Cricetulus griseus I79_005097 Inositol-3-phosphate synthase 1 [G3H497]

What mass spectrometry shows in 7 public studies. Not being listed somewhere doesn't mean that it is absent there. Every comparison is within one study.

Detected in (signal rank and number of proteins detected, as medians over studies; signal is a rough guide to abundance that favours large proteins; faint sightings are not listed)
- CHO-K1 cells | #540 of 3700 (4 studies, 330 to 690)
- CHO cells | #460 of 1100 (1 study)
- CHO-K1GS cells | #2100 of 4700 (1 study)

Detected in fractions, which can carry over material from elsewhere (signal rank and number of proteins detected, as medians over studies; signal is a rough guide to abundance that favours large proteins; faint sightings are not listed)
- CHO cells, culture medium | #220 of 1400 (1 study)
- CHO cells, subcellular fractions pooled | #960 of 4600 (1 study)

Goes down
- stationary phase (168 h) vs exponential growth phase (96 h) [non-antibody-producing CHO-K1GS cells grown in shake-flask culture]: 2.6× (n=4)